## Homo sapiens KNS2 Kinesin light chain 1

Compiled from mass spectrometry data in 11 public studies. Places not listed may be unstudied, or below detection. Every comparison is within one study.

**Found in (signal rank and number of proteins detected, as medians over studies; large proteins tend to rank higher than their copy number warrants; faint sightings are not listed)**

podocytes	rank 630 of 2900 (1 study)
colon organoids	rank 980 of 3300 (1 study)
macrophages	rank 1200 of 3900 (1 study)
heart	rank 1500 of 2800 (1 study)
colon mucosa	rank 1700 of 3100 (2 studies, 1400 to 2000)
pancreas	rank 1600 of 2600 (2 studies, 1500 to 1700)

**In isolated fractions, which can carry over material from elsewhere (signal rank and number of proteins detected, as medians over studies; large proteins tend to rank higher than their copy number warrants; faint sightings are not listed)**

Man-13 embryonic stem cells, culture medium	rank 580 of 2300 (1 study)

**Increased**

pancreatic ductal adenocarcinoma vs normal, in formalin-fixed paraffin-embedded pancreas tissue from people: 1.7-fold (n=9)

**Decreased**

day 12 of HC3X differentiation vs day 0 undifferentiated, in human induced pluripotent stem cells undergoing hepatogenic differentiation: 3.2-fold (n=4)
day 20 of HC3X differentiation vs day 0 undifferentiated, in human induced pluripotent stem cells undergoing hepatogenic differentiation: 2.4-fold (n=4)

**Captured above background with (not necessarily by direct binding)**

APEX2-HspB2 with equimolar HspB3 vs APEX2-NLS control, in streptavidin pull-downs of biotinylated proteins from human HEK293T cells: 2.4-fold (n=2)